Gallus gallus MRPL14 (Uncharacterized protein)

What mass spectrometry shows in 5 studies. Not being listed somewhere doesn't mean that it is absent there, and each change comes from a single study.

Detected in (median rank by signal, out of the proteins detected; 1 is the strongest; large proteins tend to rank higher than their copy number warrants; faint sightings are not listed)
- midbrain  #2300 of 5800 (1 study)
- DT40 cells  #2100 of 4100 (1 study)
- chondrogenic micromass culture  #2700 of 5900 (1 study)
- brain  #4300 of 6300 (1 study)

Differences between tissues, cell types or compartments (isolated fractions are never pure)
- migrasomes (trypsin) vs cell body, in Gallus gallus embryo cells: 2.9-fold higher (n=2)